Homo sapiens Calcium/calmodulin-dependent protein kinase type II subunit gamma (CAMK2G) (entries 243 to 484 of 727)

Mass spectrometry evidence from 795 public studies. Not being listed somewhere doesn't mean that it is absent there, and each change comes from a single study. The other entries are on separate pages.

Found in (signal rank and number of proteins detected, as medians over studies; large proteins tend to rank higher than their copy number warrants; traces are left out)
- EBC-1 cells  no. 2800 of 7100 (1 study)
- pluripotent stem cell-derived neurons  no. 2200 of 4100 (1 study)
- JSQ-3 cells  no. 1900 of 3300 (1 study)
- ALL-SIL cells  no. 2000 of 3300 (1 study)
- bronchial epithelial cells  no. 2500 of 5500 (1 study)
- SK-MEL-147 cells  no. 3100 of 8000 (1 study)
- A431 cells  no. 3100 of 8000 (2 studies)
- Panc-1 cells  no. 2700 of 6200 (6 studies, 1300 to 3200)
- SW1463 cells  no. 3200 of 8600 (1 study)
- RC-K8 cells  no. 3100 of 7800 (1 study)
- low-density neutrophils  no. 2000 of 3200 (1 study)
- pancreatic tumor  no. 3200 of 8200 (2 studies, 2900 to 3400)
- colon goblet cells  no. 2900 of 6800 (1 study)
- MCF10A cells  no. 3000 of 7300 (4 studies, 1300 to 4800)
- Mono-Mac-6 cells  no. 2700 of 6000 (1 study)
- iPSC-derived neural cells  no. 3200 of 8300 (1 study)
- patient-derived glioblastoma cells  no. 2200 of 4100 (1 study)
- giant cell tumor of bone cells  no. 3000 of 7000 (1 study)
- A549 cells (Homo sapiens with Severe acute respiratory syndrome coronavirus 2)  no. 2700 of 6000 (2 studies, 1400 to 4000)
- DLD-1 cells  no. 3100 of 7800 (4 studies, 2700 to 5000)
- induced hepatocytes  no. 2700 of 5900 (1 study)
- D283 Med cells  no. 3500 of 9600 (1 study)
- Ewing sarcoma cells  no. 3000 of 7300 (1 study)
- glioblastoma cells  no. 2900 of 6800 (4 studies, 560 to 4200)
- anterior lens capsule  no. 2600 of 5500 (1 study)
- monocyte-derived macrophages  no. 2700 of 5700 (2 studies, 2500 to 2900)
- A431/CCKBR cells  no. 2100 of 3500 (1 study)
- OECM-1 cells  no. 2900 of 6700 (1 study)
- K562 cells  no. 3000 of 7000 (17 studies, middle half 2200 to 3400)
- MOLT-16 cells  no. 2100 of 3400 (1 study)
- P12-ICHIKAWA cells  no. 2100 of 3300 (1 study)
- HSB-2 cells  no. 2100 of 3300 (1 study)
- PEER cells  no. 2100 of 3400 (1 study)
- mobilized peripheral blood CD34+ cells  no. 3300 of 8300 (1 study)
- peripheral blood mononuclear cells  no. 2800 of 6100 (4 studies, 2100 to 3000)
- U1 cells (Homo sapiens with Human immunodeficiency virus 1)  no. 2900 of 6400 (1 study)
- HCC1937 cells  no. 2300 of 4100 (1 study)
- brain microvascular endothelial cells  no. 2900 of 6500 (2 studies, 2400 to 3400)
- SCaBER cells  no. 2700 of 5400 (1 study)
- foreskin fibroblasts  no. 3100 of 7200 (1 study)
- trophoblast stem cells  no. 2600 of 5200 (2 studies, 2100 to 3100)
- ABC-1 cells  no. 2100 of 3300 (1 study)
- prostate cancer cells  no. 3300 of 8400 (2 studies, 2400 to 4300)
- LPS141 cells  no. 3300 of 8200 (1 study)
- RKO cells  no. 2900 of 6500 (4 studies, 2100 to 3500)
- CCRF-CEM cells  no. 2200 of 3600 (1 study)
- neurons  no. 2800 of 5800 (1 study)
- HUVEC-CS cells  no. 2800 of 5900 (1 study)
- induced neurons  no. 3100 of 7000 (4 studies, 2100 to 4100)
- craniopharyngioma  no. 2200 of 3600 (1 study)
- HFFF-TERT fibroblasts (Homo sapiens with Human betaherpesvirus 5)  no. 3100 of 7000 (2 studies, 1900 to 4200)
- pleura  no. 2700 of 5500 (1 study)
- ML-2 cells  no. 2800 of 5800 (1 study)
- pheochromocytoma cells  no. 2200 of 3600 (1 study)
- left ventricle  no. 2900 of 6100 (2 studies, 2700 to 3000)
- iPSC-derived midbrain dopaminergic neurons  no. 3000 of 6800 (2 studies, 2400 to 3700)
- AMO-1 cells  no. 2700 of 5300 (1 study)
- HEK293T cells  no. 2800 of 5800 (27 studies, middle half 2000 to 3500)
- cultured cancer cells  no. 3400 of 8300 (1 study)
- HUVEC  no. 3000 of 6500 (5 studies, 2700 to 4500)
- A549-hACE2 cells (Homo sapiens with Severe acute respiratory syndrome coronavirus 2)  no. 3000 of 6700 (1 study)
- LM3 cells  no. 2700 of 5300 (1 study)
- PL-21 cells  no. 2800 of 5700 (1 study)
- epidermis of skin equivalent  no. 2300 of 3700 (1 study)
- telencephalic organoids  no. 2900 of 5900 (1 study)
- U937 cells  no. 2900 of 5800 (5 studies, 1500 to 3200)
- kidney cortex  no. 2900 of 6200 (1 study)
- DKFZ-BT66 cells  no. 2800 of 5700 (1 study)
- bladder cancer cell lines  no. 2600 of 4900 (1 study)
- medulloblastoma  no. 3300 of 7700 (2 studies, 2900 to 3700)
- iPSC-derived dopaminergic neurons  no. 3500 of 8800 (1 study)
- osteoblasts  no. 3200 of 7100 (1 study)
- HMy2.C1R cells  no. 3300 of 7700 (1 study)
- KGN cells  no. 2600 of 4600 (2 studies, 2100 to 3100)
- urothelial tumor cells  no. 2300 of 3700 (1 study)
- colon cancer cells  no. 3000 of 6100 (1 study)
- SK-N-SH cells (Homo sapiens with West Nile virus)  no. 2200 of 3200 (1 study)
- AsPC-1 cells  no. 2800 of 5300 (2 studies, 2300 to 3300)
- pancreatic duct-like organoids  no. 2800 of 5200 (2 studies, 2700 to 2800)
- iPSC-derived midbrain progenitor cells  no. 3100 of 6700 (1 study)
- diffuse intrinsic pontine glioma cells  no. 2500 of 4100 (1 study)
- skin tumor  no. 3100 of 6500 (1 study)
- NCI-H1975 cells  no. 3400 of 7900 (1 study)
- iPSC-derived cortical neurons  no. 2900 of 5500 (2 studies, 2400 to 3300)
- A549-hACE2 cells  no. 3200 of 6700 (1 study)
- colon mucosa  no. 2500 of 4200 (3 studies, 1300 to 2900)
- pancreatic stellate cells  no. 2500 of 4200 (1 study)
- mesenchymal stem cells  no. 2200 of 3300 (3 studies, 1800 to 2700)
- lymphoma cell lines  no. 3700 of 9100 (1 study)
- ARPE-19 cells  no. 3200 of 6600 (2 studies, 2900 to 3400)
- subcutaneous adipose tissue  no. 2700 of 4800 (2 studies, 2600 to 2800)
- liver  no. 2800 of 5200 (8 studies, middle half 2400 to 3500)
- MM.1S cells  no. 3100 of 6400 (6 studies, 2000 to 4000)
- breast  no. 3200 of 6600 (2 studies, 3100 to 3200)
- NB4 cells  no. 3000 of 6000 (1 study)
- Kasumi-1 cells  no. 2800 of 5000 (2 studies, 2600 to 3000)
- SK-N-SH cells (Homo sapiens with Japanese encephalitis virus)  no. 2200 of 3200 (1 study)
- metastatic pancreatic ductal adenocarcinoma tumor  no. 3300 of 7000 (1 study)
- ME-1 cells  no. 3000 of 5800 (1 study)
- iPSC-derived astrocytes (Homo sapiens with JC polyomavirus)  no. 3400 of 7600 (1 study)
- dermal lymphatic endothelial cells  no. 2700 of 4600 (1 study)
- SK-N-SH cells  no. 2300 of 3300 (1 study)
- intermediate monocytes  no. 2500 of 4100 (1 study)
- pancreatic islets  no. 3300 of 6900 (1 study)
- coronary artery endothelial cells  no. 2800 of 4800 (1 study)
- ovarian clear cell carcinoma cells  no. 3100 of 6100 (1 study)
- NCI-H2030 cells  no. 3200 of 6500 (2 studies, 3200 to 3300)
- fibroblasts  no. 3100 of 6000 (2 studies, 2500 to 3700)
- SKM-1 cells  no. 3100 of 6000 (1 study)
- astrocytes  no. 3000 of 5600 (1 study)
- NCI-H1650 cells  no. 2300 of 3300 (1 study)
- LS1034 cells  no. 3600 of 7900 (1 study)
- HFF-1 cells (Homo sapiens with Human betaherpesvirus 5)  no. 2900 of 5100 (1 study)
- TT cells  no. 3600 of 8100 (1 study)
- HCT116 cells  no. 3200 of 6500 (18 studies, middle half 2800 to 4000)
- right atrium  no. 2900 of 5200 (2 studies, 2900 to 3000)
- KG-1a cells  no. 3100 of 6000 (1 study)
- Caki-1 cells  no. 2300 of 3400 (1 study)
- cholangiocytes  no. 3500 of 7500 (1 study)
- neural progenitor cells  no. 3500 of 7300 (3 studies, 3300 to 4800)
- COR-L24 cells  no. 3700 of 8500 (1 study)
- SH-SY5Y cells  no. 3700 of 8400 (9 studies, middle half 3000 to 4100)
- Calu-3 cells (Homo sapiens with Severe acute respiratory syndrome coronavirus 2)  no. 3500 of 7400 (3 studies, 2700 to 3700)
- heart left ventricle  no. 3300 of 6800 (2 studies, 3300 to 3400)
- trophectoderm-like cells  no. 3800 of 8600 (1 study)
- LX-2 cells  no. 3500 of 7300 (2 studies, 1900 to 5100)
- liver metastasis  no. 3400 of 7000 (1 study)
- endothelial cells  no. 2700 of 4300 (1 study)
- MIA PaCa-2 cells  no. 3300 of 6500 (6 studies, 2200 to 4400)
- oral squamous cell carcinoma  no. 2800 of 4600 (1 study)
- patient-derived tumoroids  no. 3300 of 6600 (1 study)
- cancer-associated fibroblasts  no. 3400 of 6700 (2 studies, 3200 to 3500)
- SKOV3-IP1 cells  no. 3300 of 6300 (1 study)
- bone marrow mesenchymal stem cells  no. 3100 of 5500 (2 studies, 2400 to 3700)
- A549 cells  no. 3500 of 7100 (16 studies, middle half 2800 to 4000)
- double-positive cells  no. 3100 of 5800 (1 study)
- jejunal enteroids  no. 3400 of 6700 (1 study)
- A549 cells (Homo sapiens with Human adenovirus C serotype 5)  no. 3100 of 5600 (1 study)
- Huh7 cells (Homo sapiens with MERS coronavirus)  no. 3400 of 6900 (1 study)
- Ewing sarcoma xenograft tumors (Homo sapiens with Mus musculus)  no. 3100 of 5600 (1 study)
- MDA-MB-231 cells  no. 3100 of 5700 (19 studies, middle half 2700 to 3700)
- H1299 cells  no. 3600 of 7500 (2 studies, 2900 to 4300)
- MEG-01 cells  no. 3600 of 7300 (2 studies, 3300 to 3800)
- osteosarcoma cells  no. 3500 of 7100 (1 study)
- peripheral blood leukocytes  no. 2700 of 4100 (1 study)
- myocardium  no. 3300 of 6000 (1 study)
- OCI-AML2 cells  no. 3300 of 6100 (1 study)
- colorectal adenoma  no. 3100 of 5200 (2 studies, 2700 to 3400)
- induced pluripotent stem cells  no. 3600 of 7300 (7 studies, 2700 to 5500)
- CaOV3 cells  no. 3000 of 5000 (1 study)
- A549 cells (Homo sapiens with Influenza A virus)  no. 3900 of 8600 (3 studies, 3100 to 4700)
- right atrial appendage  no. 2700 of 3900 (1 study)
- pancreatic cancer cells  no. 3600 of 7000 (2 studies, 3200 to 3900)
- CD4+ T cells  no. 3800 of 7700 (2 studies, 3400 to 4100)
- leukemic stem/progenitor cells  no. 3800 of 7800 (1 study)
- SU.86.86 cells  no. 3800 of 7900 (1 study)
- gastric cancer cell lines  no. 3700 of 7500 (1 study)
- fibroblasts (Homo sapiens with Murine respirovirus)  no. 3700 of 7300 (1 study)
- microglia  no. 3700 of 7200 (1 study)
- LS180 cells  no. 4500 of 11000 (1 study)
- entorhinal cortex  no. 3000 of 4800 (1 study)
- THP-1 cells  no. 3400 of 6300 (4 studies, 2300 to 4900)
- Huh7 cells (Homo sapiens with Severe acute respiratory syndrome coronavirus 2)  no. 3300 of 5900 (2 studies, 2400 to 4300)
- Ramos cells  no. 3600 of 6700 (2 studies, 3400 to 3700)
- iPSC-derived endothelial cells  no. 3600 of 6700 (1 study)
- DAOY cells  no. 3700 of 7000 (1 study)
- JeKo-1 cells  no. 3300 of 5500 (1 study)
- kidney tubular epithelial cells  no. 4200 of 9200 (1 study)
- lung tumor  no. 3600 of 6600 (3 studies, 2700 to 4100)
- SW1990 cells  no. 3700 of 7000 (1 study)
- Calu-3 cells  no. 3800 of 7400 (2 studies, 3600 to 4000)
- astrocytes (Homo sapiens with Severe acute respiratory syndrome coronavirus 2)  no. 3300 of 5600 (1 study)
- hepatic stellate cells  no. 3600 of 6400 (1 study)
- 293T cells  no. 3900 of 7600 (1 study)
- 1321N1 cells  no. 4600 of 11000 (1 study)
- valve interstitial cells  no. 3900 of 7600 (1 study)
- kidney  no. 3000 of 4700 (2 studies, 2000 to 4100)
- 293T cells (Homo sapiens with Severe acute respiratory syndrome coronavirus 2)  no. 3900 of 7600 (1 study)
- KM12L4a cells  no. 3300 of 5600 (1 study)
- PNT1A cells  no. 3300 of 5300 (1 study)
- iPSC-derived neuronal cells  no. 3900 of 7600 (1 study)
- OCI-AML5 cells  no. 3400 of 5900 (1 study)
- GSC456 glioblastoma stem cells  no. 3700 of 7000 (1 study)
- HL-60 cells  no. 3400 of 5700 (1 study)
- ovarian tumor  no. 3800 of 7300 (3 studies, 3600 to 4000)
- RS4;11 cells  no. 3400 of 5800 (1 study)
- Caco-2 cells (Homo sapiens with Severe acute respiratory syndrome coronavirus 2)  no. 3200 of 5100 (4 studies, 1400 to 3400)
- HEK293T cells (Homo sapiens with Severe acute respiratory syndrome coronavirus 2)  no. 3300 of 5200 (1 study)
- UT-7 cells  no. 3500 of 5900 (1 study)
- synovial membrane  no. 3800 of 7000 (1 study)
- astrocytes (Homo sapiens with Human immunodeficiency virus 1 with Severe acute respiratory syndrome coronavirus 2)  no. 3400 of 5600 (1 study)
- skull  no. 3200 of 5100 (1 study)
- SK-MEL-2 cells  no. 4100 of 8000 (1 study)
- SK-N-BE(2) cells (Homo sapiens with Human alphaherpesvirus 3)  no. 3400 of 5600 (1 study)
- cervical squamous cell carcinoma cells  no. 3600 of 6300 (1 study)
- cultured adipocytes  no. 3500 of 6000 (1 study)
- SET-2 cells  no. 3500 of 5900 (1 study)
- 1BR3-hTERT cells  no. 3900 of 7400 (1 study)
- N/TERT keratinocytes  no. 3100 of 4700 (1 study)
- Huh7 cells (Homo sapiens with SARS coronavirus)  no. 3700 of 6500 (1 study)
- AC16 cells (Homo sapiens with Severe acute respiratory syndrome coronavirus 2)  no. 3000 of 4400 (1 study)
- sperm  no. 3300 of 5000 (3 studies, 1400 to 5200)
- A549-ACE2 cells (Homo sapiens with Severe acute respiratory syndrome coronavirus 2)  no. 3500 of 5700 (2 studies, 3400 to 3500)
- EOL-1 cells  no. 3500 of 5900 (1 study)
- BJ-5ta cells  no. 3700 of 6400 (1 study)
- T2 cells  no. 3200 of 4700 (1 study)
- transplanted colon organoids  no. 3100 of 4700 (1 study)
- HCCLM3 cells  no. 3500 of 5800 (1 study)
- SW620 cells  no. 3900 of 7300 (2 studies, 3900 to 4000)
- VL-17A cells  no. 3600 of 6100 (1 study)
- THP-1 cells (Homo sapiens with Semliki Forest virus)  no. 3300 of 4900 (1 study)
- A549 cells (Homo sapiens with Influenza B virus)  no. 3400 of 5300 (1 study)
- HPAF-II cells  no. 3300 of 4900 (1 study)
- RCC4 cells  no. 3700 of 6300 (1 study)
- A549-ACE2 cells  no. 3700 of 6300 (1 study)
- 22Rv1 cells  no. 3600 of 6000 (5 studies, 770 to 4100)
- DKFZ-BT40 cells  no. 3500 of 5600 (1 study)
- vertebra  no. 3600 of 5700 (1 study)
- KM12SM cells  no. 3900 of 6700 (1 study)
- PLB-985 cells  no. 3600 of 5900 (1 study)
- embryonic stem cells  no. 4500 of 9000 (3 studies, 4300 to 5200)
- KYSE-270 cells  no. 4300 of 8300 (1 study)
- EA.hy926 cells  no. 4200 of 7900 (2 studies, 4100 to 4400)
- SD-1 cells  no. 3600 of 5700 (1 study)
- OCI-AML3 cells  no. 3700 of 6000 (1 study)
- pluripotent stem cells  no. 3600 of 5600 (1 study)
- KM12C cells  no. 4000 of 6800 (1 study)
- SW480 cells  no. 4500 of 8500 (3 studies, 4200 to 4900)
- melanoma  no. 4200 of 7300 (1 study)
- HT-1080 cells  no. 3500 of 5000 (3 studies, 2600 to 3500)
- cardiac organoids  no. 3500 of 5100 (2 studies, 2500 to 4400)
- head and neck squamous cell carcinoma tumor  no. 4700 of 9200 (1 study)
- IMR-90 cells  no. 4200 of 7500 (1 study)
- SEM cells  no. 4400 of 8100 (1 study)
- Flp-In T-REx 293 cells  no. 4500 of 8300 (1 study)
- HEK293 cells  no. 4200 of 7200 (24 studies, middle half 3600 to 4700)
- OVSAHO cells  no. 3500 of 5000 (1 study)
- LP-1 cells  no. 4400 of 8100 (1 study)
- pelvis  no. 3600 of 5400 (1 study)
- Huh7 cells  no. 4300 of 7500 (8 studies, middle half 3600 to 4900)
- iPSC-derived myoblasts  no. 3700 of 5700 (1 study)
- CA1 region of hippocampus  no. 3600 of 5300 (1 study)